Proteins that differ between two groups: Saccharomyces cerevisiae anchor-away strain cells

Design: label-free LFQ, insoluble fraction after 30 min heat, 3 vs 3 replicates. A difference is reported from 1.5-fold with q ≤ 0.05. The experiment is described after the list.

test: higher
symbol,description,factor,replicates agreeing
PFS2,Polyadenylation factor subunit 2,6.3-fold,3/3
OAC1,Mitochondrial oxaloacetate transport protein,1.8-fold,3/3

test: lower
gene name,description,factor,replicates agreeing
HSP12,12 kDa heat shock protein,91-fold,3/3
FMP45,SUR7 family protein FMP45,41-fold,2/2
GPH1,Glycogen phosphorylase,33-fold,2/2
MSC1,Meiotic sister chromatid recombination protein 1,24-fold,3/3
HXK1,Hexokinase-1,12-fold,3/3
AIM17,Probable oxidoreductase AIM17,12-fold,3/3
RTN2,Reticulon-like protein 2,9.5-fold,3/3
GLK1,Glucokinase-1,9.3-fold,3/3
TDH1,Glyceraldehyde-3-phosphate dehydrogenase 1,6.8-fold,3/3
PGM2,Phosphoglucomutase 2,6.5-fold,3/3
YKL187C,Uncharacterized protein YKL187C,5.9-fold,2/2
PNC1,Nicotinamidase,5.1-fold,3/3
PIC2,Mitochondrial phosphate carrier protein 2,4.8-fold,3/3
YGP1,Protein YGP1,4.7-fold,3/3
TPS1,"Alpha,alpha-trehalose-phosphate synthase [UDP-forming] 56 kDa subunit",3.1-fold,3/3
HSP26,Heat shock protein 26,3-fold,3/3
SSA4,Heat shock protein SSA4,3-fold,3/3
ALD4,"Potassium-activated aldehyde dehydrogenase, mitochondrial",2.6-fold,3/3
TPS2,Trehalose-phosphatase,2.5-fold,3/3
HSP78,"Heat shock protein 78, mitochondrial",2.4-fold,3/3
OM45,Mitochondrial outer membrane protein OM45,2.1-fold,3/3
EIS1,Eisosome protein 1,2-fold,3/3
LSP1,Sphingolipid long chain base-responsive protein LSP1,2-fold,3/3
HSP104,Heat shock protein 104,1.9-fold,3/3

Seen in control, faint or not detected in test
gene name,protein name,replicates detected
YNR034W-A,Uncharacterized protein YNR034W-A,3/3
YNL194C,Uncharacterized plasma membrane protein YNL194C,3/3

What differed: Hsf1 depletion with Msn2/Msn4 deletion vs control strain, at 25 °C. Yeast lacking MSN2 and MSN4, with Hsf1 removed from the nucleus by rapamycin-induced anchor-away, were compared with control anchor-away cells not given rapamycin, both at 25 °C. Msn2 and Msn4 drive general stress genes, and Hsf1 drives chaperone genes. The insoluble fraction after ultracentrifugation was analysed.

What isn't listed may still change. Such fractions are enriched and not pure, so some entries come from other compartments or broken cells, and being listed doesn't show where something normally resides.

Even without heat, the insoluble fraction of the mutant has less of several stress proteins normally under Msn2/4 control, such as HSP12, GPH1, PGM2, TPS1, TPS2, HXK1 and GLK1, with HSP12 and GPH1 lowest. Chaperones such as SSA4, HSP26, HSP78 and HSP104 are modestly lower. This points to a basal level of these proteins that depends on the stress transcription factors.